# Plaque-adjacent brain tissue from APPPS1-21 mice compared with non-transgenic littermates

Thioflavin-T stained brain sections from APPPS1-21 mice, which overexpress mutant human APP and presenilin-1, were laser-microdissected to collect plaque-free tissue lying next to amyloid plaques. Comparable regions were taken from non-transgenic littermates. Both were analysed by label-free mass spectrometry to see how tissue near plaques differs from healthy brain.

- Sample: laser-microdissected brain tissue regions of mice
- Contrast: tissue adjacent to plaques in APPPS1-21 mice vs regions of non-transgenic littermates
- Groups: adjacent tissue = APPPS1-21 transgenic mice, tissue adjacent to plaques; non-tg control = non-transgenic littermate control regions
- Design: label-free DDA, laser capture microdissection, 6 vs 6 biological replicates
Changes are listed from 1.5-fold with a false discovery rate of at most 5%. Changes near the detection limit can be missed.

Of 664 proteins tested, 7 were higher and none lower in “adjacent tissue” than in “non-tg control”.

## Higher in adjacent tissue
- Gfap	130x
- Apoe	12x
- Clu	10x
- Vim	3.3x
- Fdps	2.2x
- Itm2c	2.2x
- Ncan	2.1x

GFAP shows by far the largest increase, together with vimentin, pointing to reactive astrocytes extending beyond the plaques themselves. Apolipoprotein E and clusterin also rise; astrocytes produce both, and both bind amyloid-beta. Microdissected regions next to plaques may include some plaque margin or diffuse amyloid.